Seed maturation protein PM28 (PM28), Glycine max

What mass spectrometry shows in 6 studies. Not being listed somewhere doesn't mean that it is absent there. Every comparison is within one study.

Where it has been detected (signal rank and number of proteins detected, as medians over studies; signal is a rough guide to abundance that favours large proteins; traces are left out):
  seed — no. 53 of 1800 (2 studies, 49 to 57)
  alternative protein food — no. 200 of 4300 (1 study)
  soy milk — no. 54 of 160 (1 study)
  tempeh (microbial community with Glycine max) — no. 440 of 1100 (1 study)

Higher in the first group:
  50 mM CaCl2 vs water [radicles of germinating soybean seeds]: 3.8x (n=3)